Cricetulus griseus Cdk7 – Cyclin-dependent kinase 7 [G3HRW3]

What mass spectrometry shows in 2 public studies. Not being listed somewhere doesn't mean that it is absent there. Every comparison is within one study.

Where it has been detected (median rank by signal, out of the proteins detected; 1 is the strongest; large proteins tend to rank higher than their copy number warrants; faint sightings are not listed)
CHO-K1 cells — rank 2200 of 5000 (2 studies, 1800 to 2600)
CHO-K1GS cells — rank 3200 of 4700 (1 study)

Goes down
stationary phase (168 h) vs exponential growth phase (96 h) — non-antibody-producing CHO-K1GS cells grown in shake-flask culture — 1.9× (n=4)